# Canis lupus Large ribosomal subunit protein uL4 (RPL4) [Q28346]

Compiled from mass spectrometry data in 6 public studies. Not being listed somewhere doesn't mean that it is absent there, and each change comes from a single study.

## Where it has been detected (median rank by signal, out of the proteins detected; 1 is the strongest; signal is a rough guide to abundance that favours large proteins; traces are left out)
* MDCK cells (Canis lupus familiaris with Influenza A virus); #53 of 1300 (1 study)
* SI-6 cells (Canis lupus familiaris with Influenza A virus); #63 of 1300 (1 study)
* MDCK cells; #58 of 690 (2 studies, 50 to 66)
* mammary tumor; #900 of 2000 (1 study)

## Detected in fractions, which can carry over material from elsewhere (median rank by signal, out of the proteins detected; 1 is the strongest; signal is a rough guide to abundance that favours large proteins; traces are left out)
* dog uterine stromal cells, extracellular vesicles; #73 of 2200 (1 study)
* MDCK cells, extracellular vesicles; #220 of 780 (1 study)